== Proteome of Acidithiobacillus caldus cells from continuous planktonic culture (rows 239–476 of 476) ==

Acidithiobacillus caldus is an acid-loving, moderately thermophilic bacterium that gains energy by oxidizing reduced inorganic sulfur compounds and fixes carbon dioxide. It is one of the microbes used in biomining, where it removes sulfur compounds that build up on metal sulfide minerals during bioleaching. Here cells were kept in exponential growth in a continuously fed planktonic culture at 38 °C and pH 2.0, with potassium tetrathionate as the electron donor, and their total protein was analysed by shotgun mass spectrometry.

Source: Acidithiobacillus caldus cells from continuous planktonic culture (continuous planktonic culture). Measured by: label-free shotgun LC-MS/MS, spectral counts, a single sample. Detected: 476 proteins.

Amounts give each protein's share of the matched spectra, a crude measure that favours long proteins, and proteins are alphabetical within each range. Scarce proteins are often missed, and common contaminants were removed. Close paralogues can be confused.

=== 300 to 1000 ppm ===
- Adenosylhomocysteinase (ahcY)
- Aliphatic amidase (amiE)
- Acetylornithine aminotransferase (argD)
- Argininosuccinate lyase (argH)
- 3-dehydroquinate synthase (aroB)
- Chorismate synthase (aroC)
- Aspartate-semialdehyde dehydrogenase (asd)
- ATP synthase subunit delta (atpH)
- Ferritin (BAE27_00160)
- Pilus assembly protein PilZ (BAE27_00540)
- Molybdopterin molybdenumtransferase (BAE27_00610)
- HAD family hydrolase (BAE27_00630)
- Ferredoxin (BAE27_00960)
- Heterodisulfide reductase subunit C (BAE27_00990)
- Peroxiredoxin (BAE27_01035)
- VWA domain-containing protein (BAE27_01535)
- AAA family ATPase (BAE27_01560)
- Uncharacterized protein (BAE27_01580)
- 6-phosphogluconate dehydrogenase (Decarboxylating) (BAE27_01610)
- Phosphoribosylglycinamide formyltransferase 2 (BAE27_01615)
- DUF302 domain-containing protein (BAE27_01750)
- Thioredoxin-like fold domain-containing protein (BAE27_01835)
- ParB-like N-terminal domain-containing protein (BAE27_02315)
- LppC lipoprotein (BAE27_02580)
- Pyruvate dehydrogenase (Acetyl-transferring) E1 component subunit alpha (BAE27_02745)
- Dihydrolipoamide acetyltransferase component of pyruvate dehydrogenase complex (BAE27_02755)
- UDP-glucose 6-dehydrogenase (BAE27_02790)
- Thioredoxin-like fold domain-containing protein (BAE27_02920)
- Oxidoreductase (BAE27_02960)
- AAA family ATPase (BAE27_02975)
- Radical SAM protein (BAE27_03010)
- Sulfur reduction protein DsrE (BAE27_03035)
- Aldehyde reductase (BAE27_03535)
- Uncharacterized protein (BAE27_03725)
- Methyl-accepting transducer domain-containing protein (BAE27_03850)
- Formamidopyrimidine-DNA glycosylase (BAE27_04050)
- Alanine transaminase (BAE27_04100)
- Homoserine dehydrogenase (BAE27_04105)
- Lipoprotein ABC transporter ATP-binding protein (BAE27_04195)
- Uncharacterized protein (BAE27_04570)
- Sigma-54-dependent Fis family transcriptional regulator (BAE27_04720)
- Glycosyl transferase family 2 (BAE27_04760)
- Chemotaxis protein CheV (BAE27_04890)
- Glucose dehydrogenase (BAE27_04920)
- DUF1641 domain-containing protein (BAE27_04930)
- Penicillin-binding protein 1A (BAE27_04985)
- Peroxiredoxin (BAE27_05650)
- Phosphoserine phosphatase (BAE27_05675)
- Uncharacterized protein (BAE27_05780)
- Uncharacterized protein (BAE27_05795)
- Channel protein TolC (BAE27_06095)
- Integration host factor subunit beta (BAE27_06580)
- Octaprenyl diphosphate synthase (BAE27_06680)
- CBS domain-containing protein (BAE27_06925)
- Probable transcriptional regulatory protein BAE27_07130 (BAE27_07130)
- Uroporphyrinogen-III synthase (BAE27_07200)
- Delta-aminolevulinic acid dehydratase (BAE27_07205)
- Heavy metal-binding protein (BAE27_07235)
- Ribonuclease G (BAE27_07250)
- ATP-dependent Clp protease ATP-binding subunit ClpA (BAE27_07550)
- Stringent starvation protein A (BAE27_07705)
- Glutaredoxin (BAE27_07800)
- BolA family transcriptional regulator (BAE27_07805)
- Transcriptional regulator (BAE27_07880)
- UTP--glucose-1-phosphate uridylyltransferase (BAE27_07965)
- Transporter (BAE27_07970)
- 3-deoxy-7-phosphoheptulonate synthase (BAE27_08060)
- Stomatin 2 (BAE27_08335)
- Fis family transcriptional regulator (BAE27_08445)
- Tetratricopeptide repeat protein (BAE27_08455)
- Tetratricopeptide repeat protein (BAE27_08460)
- PAS domain S-box protein (BAE27_08990)
- Glutamyl-tRNA amidotransferase (BAE27_09165)
- Glycogen debranching enzyme GlgX (BAE27_09230)
- Cytochrome o ubiquinol oxidase subunit I (BAE27_09445)
- DUF1318 domain-containing protein (BAE27_09690)
- Citrate synthase (BAE27_09825)
- Geranyl transferase (BAE27_10135)
- TonB-dependent receptor (BAE27_10285)
- SDR family oxidoreductase (BAE27_10410)
- Fe-S oxidoreductase (BAE27_10420)
- Uncharacterized protein (BAE27_10475)
- Uncharacterized protein (BAE27_10640)
- Cation-binding protein (BAE27_10870)
- Cytochrome P460 domain-containing protein (BAE27_11125)
- Lipoprotein (BAE27_11510)
- phospholipase D (BAE27_11645)
- Cation-binding protein (BAE27_11685)
- SCP-2 sterol transfer family protein (BAE27_11740)
- Cation ABC transporter substrate-binding protein (BAE27_12040)
- FAD-linked oxidase (BAE27_12315)
- Phytoene synthase (BAE27_12970)
- Glutathione S-transferase (BAE27_13120)
- Aspartokinase (BAE27_13295)
- Exopolyphosphatase (BAE27_13540)
- Phosphate starvation-inducible protein PhoH (BAE27_13720)
- thioredoxin-dependent peroxiredoxin (BAE27_13725)
- Isocitrate dehydrogenase (BAE27_13935)
- Transcriptional regulator (BAE27_13960)
- Amino acid-binding protein (BAE27_14000)
- Pyridine nucleotide-disulfide oxidoreductase (BAE27_14020)
- Hrp-dependent type III effector protein (BAE27_14070)
- Small-conductance mechanosensitive channel (BAE27_14165)
- Sucrose synthase (BAE27_14315)
- Thioredoxin (BAE27_14400)
- Efflux transporter periplasmic adaptor subunit (BAE27_14425)
- Transporter (BAE27_14430)
- Acetolactate synthase small subunit (BAE27_14510)
- Pilus assembly protein PilO (BAE27_14550)
- Pilus assembly protein PilP (BAE27_14555)
- FAD-dependent thymidylate synthase (BAE27_14575)
- Deoxyguanosinetriphosphate triphosphohydrolase-like protein (BAE27_14580)
- Glutamate synthase (BAE27_14590)
- L-ornithine N(alpha)-acyltransferase (BAE27_14605)
- Protein HflK (BAE27_14625)
- Peroxiredoxin (BAE27_14715)
- Pyruvate kinase (BAE27_14755)
- Cytochrome C biogenesis protein (BAE27_14850)
- Penicillin-binding protein activator LpoB (BAE27_14900)
- Chromosome partitioning protein ParB (BAE27_14980)
- Beta sliding clamp (BAE27_15090)
- Oxidoreductase (BAE27_15520)
- Cyclic nucleotide-binding protein (BAE27_15620)
- Heavy metal-binding domain-containing protein (BAE27_15635)
- Aminotransferase (BAE27_15645)
- Dihydroxyacetone kinase subunit L (BAE30_00360)
- DUF4398 domain-containing protein (BAE30_00625)
- mannose-1-phosphate guanylyltransferase (BAE30_01215)
- Aminopeptidase N (BAE30_02460)
- Outer membrane protein beta-barrel domain-containing protein (BAE30_02915)
- DUF3568 family protein (BAE30_03115)
- Sulfurtransferase (BAE30_04685)
- Glutamate decarboxylase (BAE30_04905)
- Carboxymuconolactone decarboxylase-like domain-containing protein (BAE30_04975)
- Porin (BAE30_05215)
- Dihydrolipoyl dehydrogenase (BAE30_05750)
- Biotin carboxyl carrier protein of acetyl-CoA carboxylase (BAE30_06640)
- Nitroreductase (BAE30_06650)
- Uncharacterized protein (BAE30_06655)
- Folate-binding protein (BAE30_08025)
- Peptidase C39 (BAE30_08140)
- Probable S-methyl-5'-thioinosine phosphorylase (BAE30_08330)
- LysR family transcriptional regulator (BAE30_09255)
- Roadblock/LAMTOR2 domain-containing protein (BAE30_09325)
- Roadblock/LAMTOR2 domain-containing protein (BAE30_09330)
- Dynamin N-terminal domain-containing protein (BAE30_10320)
- Host attachment protein (BAE30_11030)
- Threonine synthase (BAE30_11230)
- Zinc-ribbon domain-containing protein (BAE30_13565)
- Iron-sulfur cluster carrier protein (BAE30_14560)
- Uncharacterized protein (BAE30_14740)
- PilZ domain-containing protein (BAE30_15055)
- L,D-TPase catalytic domain-containing protein (BAE30_16285)
- Carbamoyl phosphate synthase small chain (carA)
- ATP-dependent Clp protease ATP-binding subunit ClpX (clpX)
- Probable inorganic carbon transporter subunit DabA (dabA)
- Succinyl-diaminopimelate desuccinylase (dapE)
- Peptide deformylase (def)
- 1-deoxy-D-xylulose-5-phosphate synthase (dxs)
- Energy-dependent translational throttle protein EttA (ettA)
- 3-oxoacyl-[acyl-carrier-protein] reductase (fabG)
- GTP cyclohydrolase FolE2 (folE2)
- Cell division protein FtsA (ftsA)
- Cell division ATP-binding protein FtsE (ftsE)
- Ferric uptake regulation protein (fur)
- Glutamyl-tRNA(Gln) amidotransferase subunit A (gatA)
- Glycine--tRNA ligase beta subunit (glyS)
- GMP synthase [glutamine-hydrolyzing] (guaA)
- Inosine-5'-monophosphate dehydrogenase (guaB)
- DNA gyrase subunit A (gyrA)
- Porphobilinogen deaminase (hemC)
- Imidazoleglycerol-phosphate dehydratase (hisB)
- Histidine biosynthesis bifunctional protein HisIE (hisI)
- ATP phosphoribosyltransferase regulatory subunit (hisZ)
- ADP-L-glycero-D-manno-heptose-6-epimerase (hldD)
- Isoleucine--tRNA ligase (ileS)
- Translation initiation factor IF-1 (infA)
- 4-hydroxy-3-methylbut-2-en-1-yl diphosphate synthase (flavodoxin) (ispG)
- 3-isopropylmalate dehydrogenase (leuB)
- 3-isopropylmalate dehydratase small subunit (leuD)
- Outer-membrane lipoprotein carrier protein (lolA)
- Lysine--tRNA ligase (lysS)
- Methionine aminopeptidase (map)
- Methionine--tRNA ligase (metG)
- O-succinylhomoserine sulfhydrylase (metZ)
- Cell shape-determining protein MreB (mreB)
- 5-methylthioadenosine/S-adenosylhomocysteine deaminase (mtaD)
- Methylthioribulose-1-phosphate dehydratase (mtnB)
- Nucleoside diphosphate kinase (ndk)
- Transcription termination/antitermination protein NusG (nusG)
- Pantothenate synthetase (panC)
- Pyruvate dehydrogenase E1 component subunit alpha (pdhA)
- Pyridoxine/pyridoxamine 5'-phosphate oxidase (pdxH)
- Pyridoxine 5'-phosphate synthase (pdxJ)
- Glucose-6-phosphate isomerase (pgi)
- Phenylalanine--tRNA ligase beta subunit (pheT)
- Phosphoenolpyruvate carboxylase (ppc)
- Polyphosphate kinase (ppk)
- Ribose-phosphate pyrophosphokinase (prs)
- Phosphoribosylaminoimidazole-succinocarboxamide synthase (purC)
- Phosphoribosylamine--glycine ligase (purD)
- CTP synthase (pyrG)
- Uridylate kinase (pyrH)
- 3,4-dihydroxy-2-butanone 4-phosphate synthase (ribB)
- 6,7-dimethyl-8-ribityllumazine synthase (ribH)
- Ribonuclease R (rnr)
- Ribulose-phosphate 3-epimerase (rpe)
- Large ribosomal subunit protein uL3 (rplC)
- Large ribosomal subunit protein bL20 (rplT)
- Large ribosomal subunit protein bL21 (rplU)
- Large ribosomal subunit protein uL22 (rplV)
- Large ribosomal subunit protein uL24 (rplX)
- Large ribosomal subunit protein bL25 (rplY)
- Large ribosomal subunit protein uL29 (rpmC)
- Large ribosomal subunit protein bL31 (rpmE)
- Large ribosomal subunit protein bL35 (rpmI)
- RNA polymerase sigma factor RpoD (rpoD)
- DNA-directed RNA polymerase subunit omega (rpoZ)
- Small ribosomal subunit protein uS8 (rpsH)
- Small ribosomal subunit protein uS10 (rpsJ)
- Small ribosomal subunit protein uS13 (rpsM)
- Small ribosomal subunit protein bS18 (rpsR)
- Small ribosomal subunit protein uS19 (rpsS)
- Small ribosomal subunit protein bS20 (rpsT)
- Phosphoserine aminotransferase (serC)
- Sulfur oxidation protein SoxY (soxYZ)
- Polyamine aminopropyltransferase (speE)
- Succinate--CoA ligase (sucD)
- Sec-independent protein translocase protein TatA (tatA)
- Phosphomethylpyrimidine synthase (thiC)
- Thiazole synthase (thiG)
- Metalloprotease TldD (tldD)
- Thiol peroxidase (tpx)
- Tryptophan synthase beta chain (trpB)
- Anthranilate synthase component 1 (trpE)
- Ubiquinone/menaquinone biosynthesis C-methyltransferase UbiE (ubiE)
- Ubiquinone biosynthesis accessory factor UbiK (ubiK)
- UvrABC system protein A (uvrA)